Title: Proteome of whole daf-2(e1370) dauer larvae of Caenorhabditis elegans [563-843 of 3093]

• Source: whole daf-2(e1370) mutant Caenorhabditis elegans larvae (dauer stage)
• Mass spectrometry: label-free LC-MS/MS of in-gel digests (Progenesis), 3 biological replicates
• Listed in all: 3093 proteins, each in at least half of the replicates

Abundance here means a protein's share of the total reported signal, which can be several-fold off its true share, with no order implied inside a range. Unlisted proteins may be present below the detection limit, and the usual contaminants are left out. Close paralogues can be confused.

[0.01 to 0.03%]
4D656 (Endoplasmic reticulum transmembrane protein); abce-1 (ABC transporter, class E); AC3.5 (Uncharacterized protein); acs-11 (Fatty Acid CoA Synthetase family); acs-4 (Fatty Acid CoA Synthetase family); acs-5 (Fatty Acid CoA Synthetase family); act-2 (Actin-2); ads-1 (Alkyldihydroxyacetonephosphate synthase); agl-1 (AGL (Amylo-1,6-GLucosidase, 4-alpha-glucanotransferase) glycogen debranching enzyme).
agxt-1 (Serine--pyruvate aminotransferase); akt-1 (Serine/threonine-protein kinase akt-1); alh-13 (Probable delta-1-pyrroline-5-carboxylate synthase); alh-4 (Aldehyde dehydrogenase); aprt-1 (Adenine phosphoribosyltransferase); aqp-2 (AQuaPorin or aquaglyceroporin related); arf-1 (ADP-ribosylation factor 1-like 2); arf-3 (ADP-Ribosylation Factor related); arp-1 (Actin-Related Proteins).
asns-2 (Asparagine synthetase); asp-1 (Aspartic protease 1); atln-1 (ATLastiN (Endoplasmic reticulum GTPase) related); atp-4 (ATP synthase subunit); attf-2 (AT hook Transcription Factor family); B0250.5 (Probable 3-hydroxyisobutyrate dehydrogenase, mitochondrial); B0491.5 (Complex I-B14.7); C01F1.3 (dTDP-D-glucose 4,6-dehydratase); C01G10.8 (Activator of Hsp90 ATPase AHSA1-like N-terminal domain-containing protein).
C06A6.4 (Aminoacylase-1); C06A8.3 (SXP/RAL-2 family protein Ani s 5-like cation-binding domain-containing protein); C08E8.4 (NADAR domain-containing protein); C14C10.5 (Proteasome activator complex subunit 4); C16A3.5 (NADH dehydrogenase [ubiquinone] 1 beta subcomplex subunit 9); C18E9.4 (NADH dehydrogenase [ubiquinone] 1 beta subcomplex subunit 3); C29F5.1 (START domain-containing protein); C36A4.4 (Probable UDP-N-acetylglucosamine pyrophosphorylase); calu-1 (CALUmenin (Calcium-binding protein) homolog).
cap-1 (F-actin-capping protein subunit alpha); cars-1 (Cysteinyl Amino-acyl tRNA Synthetase); ccg-1 (Conserved Cysteine/Glycine domain protein); CELE_E02D9.1 (Uncharacterized protein); CELE_F42G8.10 (NADH dehydrogenase [ubiquinone] 1 beta subcomplex subunit 11, mitochondrial); CELE_F45H10.3 (NADH dehydrogenase [ubiquinone] 1 alpha subcomplex subunit 7); CELE_F48E8.3 (fumarate reductase (NADH)); CELE_F57H12.6 (DUF148 domain-containing protein); CELE_F59B1.2 (Secreted protein).
CELE_F59C6.5 (NADH dehydrogenase [ubiquinone] 1 beta subcomplex subunit 10); CELE_H03A11.2 (NLPC_P60 domain-containing protein); CELE_M05D6.6 (TAil-Anchored Protein); CELE_M153.1 (Pyrroline-5-carboxylate reductase); CELE_R06C1.4 (RRM domain-containing protein); CELE_R102.2 (DUF4440 domain-containing protein); CELE_R151.2 (ribose-phosphate diphosphokinase); CELE_T09B4.8 (Alanine--glyoxylate aminotransferase 2, mitochondrial); CELE_T14G8.3 (Uncharacterized protein).
CELE_T22B7.3 (Amidinotransferase); CELE_VF13D12L.3 (Malate dehydrogenase); CELE_W01A11.1 (Epoxide hydrolase); CELE_W09C5.8 (Cytochrome c oxidase subunit 4); CELE_Y25C1A.13 (Delta(3,5)-Delta(2,4)-dienoyl-CoA isomerase, mitochondrial); CELE_Y37A1B.5 (Methanethiol oxidase); CELE_Y37E3.10 (Eukaryotic translation initiation factor 2 subunit 1); CELE_Y38F2AR.9 (Protein transport protein Sec61 subunit beta); CELE_Y39E4A.3 (2-oxoisovalerate dehydrogenase subunit alpha).
CELE_Y39G10AR.8 (protein-synthesizing GTPase); CELE_Y48G10A.1 (S-formylglutathione hydrolase); CELE_Y54F10AM.5 (NADH dehydrogenase [ubiquinone] 1 alpha subcomplex subunit 8); CELE_Y54G2A.57 (CUB_2 domain-containing protein); CELE_Y55F3AM.13 (FH2 domain-containing protein); CELE_Y55F3AR.2 (Thioredoxin domain-containing protein); CELE_Y57A10A.23 (Thioredoxin domain-containing protein); CELE_Y67H2A.5 (KASH (Klarsicht/ANC-1/Syne Homology) Domain Protein); CELE_Y71G12B.6 (NAD(P)-binding domain-containing protein).
CELE_Y71H2AM.13 (Carboxylesterase type B domain-containing protein); CELE_Y71H2AM.4 (NADH dehydrogenase [ubiquinone] 1 subunit C2); CELE_Y71H2AM.5 (Cytochrome oxidase c subunit VIb); CELE_Y71H2AR.1 (Thioredoxin domain-containing protein 17); CELE_ZK1055.7 (Protein F37C4.5); CELE_ZK809.3 (NADH dehydrogenase [ubiquinone] 1 beta subcomplex subunit 6); CELE_ZK856.7 (Secreted protein); chdp-1 (Calponin homology domain-containing protein); cif-1 (COP9/Signalosome and eIF3 complex-shared subunit 1).
cisd-3.2 (CDGSH Iron Sulfur Domain protein homolog); clp-1 (Calpain clp-1); cnx-1 (Calnexin); comt-3 (Catechol-O-MethylTransferase family); copd-1 (Probable coatomer subunit delta); cope-1 (Coatomer subunit epsilon); cox-5A (Cytochrome c oxidase subunit 5A, mitochondrial); cpz-2 (CathePsin Z); ctl-1 (Catalase-2).
ctps-1 (CTP synthase); cyn-1 (Peptidyl-prolyl cis-trans isomerase 1); daf-41 (Co-chaperone protein daf-41); dct-18 (DAF-16/FOXO Controlled, germline Tumor affecting); dhs-14 (DeHydrogenases, Short chain); dhs-19 (DeHydrogenases, Short chain); dhs-21 (L-xylulose reductase); dhs-25 (DeHydrogenases, Short chain); dhs-3 (Protein dhs-3).
dlc-1 (Dynein light chain 1, cytoplasmic); dpf-4 (Dipeptidyl Peptidase Four (IV) family); dpf-5 (Dipeptidyl Peptidase Four (IV) family); dpy-18 (Prolyl 4-hydroxylase subunit alpha-1); dpyd-1 (Dihydropyrimidine dehydrogenase [NADP(+)]); drp-1 (Dynamin-1-like protein drp-1); ebp-1 (Microtubule End Binding Protein); ech-5 (Enoyl-CoA Hydratase); eef-1B.1 (Probable elongation factor 1-beta/1-delta 1).
eel-1 (Enhancer of EfL-1 mutant phenotype); eif-2beta (Eukaryotic translation initiation factor 2 subunit 2); eif-3.E (Eukaryotic translation initiation factor 3 subunit E); eif-3.G (Eukaryotic translation initiation factor 3 subunit G); eif-3.K (Eukaryotic translation initiation factor 3 subunit K); eif-3.L (Eukaryotic translation initiation factor 3 subunit L); eif-6 (Eukaryotic translation initiation factor 6); emb-8 (NADPH--cytochrome P450 reductase); erfa-1 (Eukaryotic peptide chain release factor subunit 1).
erfa-3 (Eukaryotic Release FActor homolog); erm-1 (Moesin/ezrin/radixin homolog 1); ethe-1 (ETHE1 (Human ETHylmalonic Encephalopathy) homolog); F13E6.1 (Uncharacterized protein F13E6.1); F54A3.5 (MICOS complex subunit Mic10); far-2 (Fatty-acid and retinol-binding protein 2); fars-1 (Phenylalanyl Amino-acyl tRNA Synthetase); fkb-1 (Peptidyl-prolyl cis-trans isomerase); fkb-5 (Peptidyl-prolyl cis-trans isomerase).
ftn-1 (Ferritin); gale-1 (UDP-glucose 4-epimerase); gfm-1 (Elongation factor G, mitochondrial); glrx-10 (Glutaredoxin-1); glrx-3 (Glutaredoxin 3); gmpr-1 (GMP reductase); goa-1 (Guanine nucleotide-binding protein G(o) subunit alpha); gpx-5 (Glutathione peroxidase); gsp-2 (Serine/threonine-protein phosphatase PP1-beta).
gst-27 (Glutathione S-Transferase); gst-28 (Glutathione S-Transferase); gst-39 (Glutathione S-Transferase); hgo-1 (Homogentisate 1,2-dioxygenase); hmg-1.1 (HMG box domain-containing protein); hphd-1 (Hydroxyacid-oxoacid transhydrogenase, mitochondrial); hpo-29 (N-alpha-acetyltransferase 16, NatA auxiliary subunit); hrpk-1 (Heterogeneous nuclear ribonucleoprotein K homolog); hsp-12.2 (Heat shock protein Hsp-12.2).
ifb-1 (Intermediate filament protein ifb-1); ife-2 (Eukaryotic translation initiation factor 4E-2); ima-3 (Importin subunit alpha-3); ivd-1 (IsoValeryl-CoA Dehydrogenase); K02F3.2 (Probable calcium-binding mitochondrial carrier K02F3.2); K12H4.5 (Uncharacterized protein K12H4.5); kars-1 (Lysine--tRNA ligase); kin-3 (Casein kinase II subunit alpha); klo-1 (KLOtho (Mammalian aging-associated protein) homolog).
lap-1 (Leucine aminopeptidase 1); lars-1 (Leucine--tRNA ligase); lbp-3 (Lipid Binding Protein); lbp-5 (Fatty acid-binding protein homolog 5); lbp-7 (Fatty acid-binding protein homolog 7); lec-3 (Galectin); let-70 (Ubiquitin-conjugating enzyme E2 2); let-92 (Serine/threonine-protein phosphatase 2A catalytic subunit); lips-15 (LIPaSe related).
lmp-1 (LAMP family protein lmp-1); mag-1 (Protein mago nashi homolog); map-2 (Methionine aminopeptidase 2); math-33 (Ubiquitin carboxyl-terminal hydrolase); mccc-1 (MethylCrotonoyl-Coenzyme A Carboxylase (Alpha)); mccc-2 (Probable methylcrotonoyl-CoA carboxylase beta chain, mitochondrial); mec-12 (Tubulin alpha-3 chain); mif-2 (MIF-like protein mif-2); mlc-1 (Myosin regulatory light chain 1).
moma-1 (MICOS complex subunit MIC27); msra-1 (Methionine Sulfoxide Reductase A); mua-6/ifa-3 (Intermediate filament protein ifa-2); myo-6 (MYOsin heavy chain structural genes); ncs-2 (Neuronal calcium sensor 2); ndua-12 (Probable NADH dehydrogenase [ubiquinone] 1 alpha subcomplex subunit 12); ndua-5 (Probable NADH dehydrogenase [ubiquinone] 1 alpha subcomplex subunit 5); nduf-7 (Probable NADH dehydrogenase [ubiquinone] iron-sulfur protein 7, mitochondrial); nduv-2 (Probable NADH dehydrogenase [ubiquinone] flavoprotein 2, mitochondrial).
nkb-3 (Na+/K+ ATPase, Beta subunit); nmt-1 (Glycylpeptide N-tetradecanoyltransferase); nmy-1 (Non-muscle MYosin); nol-56 (Nucleolar protein 56); npp-12 (Nuclear Pore complex Protein); npp-9 (Nuclear Pore complex Protein); nsf-1 (Uncharacterized protein); nuo-1 (NADH Ubiquinone Oxidoreductase); oig-2 (One IG domain).
pbs-2 (Proteasome subunit beta type); pcbd-1 (Putative pterin-4-alpha-carbinolamine dehydratase); pgl-1 (Guanyl-specific ribonuclease pgl-1); pgp-2 (P-GlycoProtein related); phb-2 (Mitochondrial prohibitin complex protein 2); plst-1 (PLaSTin (Actin bundling protein) homolog); ppm-1.A (Protein phosphatase ppm-1.A); pptr-1 (Serine/threonine-protein phosphatase 2A regulatory subunit pptr-1); pqn-59 (Prion-like (glutamine/asparagine-rich) domain bearing protein pqn-59).
prmt-1 (Protein arginine N-methyltransferase 1); prp-19 (Pre-mRNA-processing factor 19); prp-8 (Pre-mRNA-splicing factor 8 homolog); qars-1 (Probable glutamine--tRNA ligase); qdpr-1 (Quinoid DihydroPteridine Reductase); rab-5 (RAB family); rab-7 (RAB family); rad-23 (UV excision repair protein RAD23); ran-4 (Probable nuclear transport factor 2).
rars-1 (Arginyl(R) Amino-acyl tRNA Synthetase); rhi-1 (Probable rho GDP-dissociation inhibitor); ribo-1 (Dolichyl-diphosphooligosaccharide--protein glycosyltransferase subunit 1); rnp-4 (RNA-binding protein rnp-4); rpia-1 (Probable-ribose 5-phosphate isomerase); rpl-15 (Large ribosomal subunit protein eL15); rpl-23A.2 (Large ribosomal subunit protein uL23B); rpl-24 (Large ribosomal subunit protein eL24); rpl-31 (Large ribosomal subunit protein eL31).
rpl-35A (Large ribosomal subunit protein eL33); rpl-37A (Large ribosomal subunit protein eL43); rpl-38 (Large ribosomal subunit protein eL38); rpn-11 (26S proteasome non-ATPase regulatory subunit 14); rpn-5 (Proteasome Regulatory Particle, Non-ATPase-like); rpn-7 (26S proteasome non-ATPase regulatory subunit 6); rps-23 (Small ribosomal subunit protein uS12); rps-27 (Small ribosomal subunit protein eS27); rps-27A (Ubiquitin-like protein 1-ribosomal protein eS31 fusion protein).
rps-29 (Ribosomal Protein, Small subunit); rpt-6 (26S proteasome regulatory subunit 8); sams-1 (Probable S-adenosylmethionine synthase 1); sar-1 (Small COPII coat GTPase SAR1); sdz-8 (SKN-1 Dependent Zygotic transcript); sec-24.1 (Yeast SEC homolog); sec-61 (Yeast SEC homolog); skr-1 (Skp1-related protein); snap-1 (SNAP (Soluble NSF Attachment Protein) homolog).
snb-1 (Synaptobrevin-1); snrp-200 (U5 small nuclear ribonucleoprotein 200 kDa helicase); sqv-4 (UDP-glucose 6-dehydrogenase); srp-7 (Serine or cysteine protease inhibitor); srpa-72 (Signal recognition particle subunit SRP72); tag-173 (2-oxoisovalerate dehydrogenase subunit beta, mitochondrial); tag-225 (Putative metalloproteinase inhibitor tag-225); tax-6 (Serine/threonine-protein phosphatase 2B catalytic subunit); tcc-1 (Transmembrane and Coiled-Coil protein).
tdo-2 (Tryptophan 2,3-dioxygenase); tps-2 (Alpha,alpha-trehalose-phosphate synthase [UDP-forming] 2); trap-1 (TRanslocon-Associated Protein); trap-2 (Translocon-associated protein subunit beta); tth-1 (Thymosin beta); ttn-1 (Titin homolog); ttr-17 (TransThyretin-Related family domain); ttr-24 (TransThyretin-Related family domain); ttr-25 (TransThyretin-Related family domain).
ttr-44 (TransThyretin-Related family domain); ttr-45 (TransThyretin-Related family domain); ttr-46 (Transthyretin-like protein 46); ttr-48 (TransThyretin-Related family domain); ttr-59 (TransThyretin-Related family domain); ttr-6 (TransThyretin-Related family domain); twk-18 (TWiK family of potassium channels protein 18); ubc-18 (Ubiquitin-conjugating enzyme E2 ubc-18); ubc-20 (UBiquitin Conjugating enzyme).
uev-1 (Ubiquitin-conjugating enzyme E2 variant 1); uggt-1 (UDP-Glucose Glycoprotein glucosylTransferase); umps-1 (Uridine 5'-monophosphate synthase); unc-108 (Ras-related protein Rab-2); unc-18 (Acetylcholine regulator unc-18); unc-25 (Glutamic acid decarboxylase); unc-43 (Calcium/calmodulin-dependent protein kinase type II); unc-70 (Beta-G spectrin); unc-89 (Muscle M-line assembly protein unc-89).
usp-14 (Ubiquitin carboxyl-terminal hydrolase 14); vha-9 (Probable V-type proton ATPase subunit F); vpr-1 (Major sperm protein); xpo-1 (EXPOrtin (Nuclear export receptor)); xpo-2 (EXPOrtin (Nuclear export receptor)); Y37D8A.2 (Putative phospholipase B-like 1); Y57G11C.3 (Putative 6-phosphogluconolactonase); yars-1 (Tyrosine--tRNA ligase); ZK1073.1 (Uncharacterized protein ZK1073.1).
ZK550.6 (Probable phytanoyl-CoA dioxygenase); ztf-7 (Zinc finger protein ztf-7).